# Staphylococcus aureus Uncharacterized protein (SAUSA300_0462) [A0A0H2XEM8]

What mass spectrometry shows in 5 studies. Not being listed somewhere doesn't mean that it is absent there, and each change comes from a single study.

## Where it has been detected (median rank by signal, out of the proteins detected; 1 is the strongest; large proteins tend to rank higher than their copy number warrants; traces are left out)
* cultured cells [#970 of 1700 (4 studies, 760 to 1100)]

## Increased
* growth in milk vs growth on bovine serum — Staphylococcus aureus JE2 (MRSA) cultures grown on agar — 1.8x (n=5)

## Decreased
* 500 µM 2,2-dipyridyl (6 h) vs untreated — Staphylococcus aureus USA300 LAC wild-type cells grown in TSB — quantified only in untreated (n=3)
* 6 µM L15 (5 h) vs DMSO — Staphylococcus aureus USA300 Lac (JE2) cells — 2.3x (n=4)